== Alpha-aminoadipic semialdehyde synthase, mitochondrial (5565118), Aedes aegypti ==

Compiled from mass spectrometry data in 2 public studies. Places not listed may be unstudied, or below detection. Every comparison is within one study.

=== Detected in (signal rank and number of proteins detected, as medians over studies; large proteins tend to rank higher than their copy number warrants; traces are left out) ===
  midgut; #15 of 2900 (1 study)
  testis (Aedes aegypti with Wolbachia pipientis); #900 of 2400 (1 study)

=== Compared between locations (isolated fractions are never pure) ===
  Aedes aegypti | early embryo vs testis | quantified only in testis (n=3)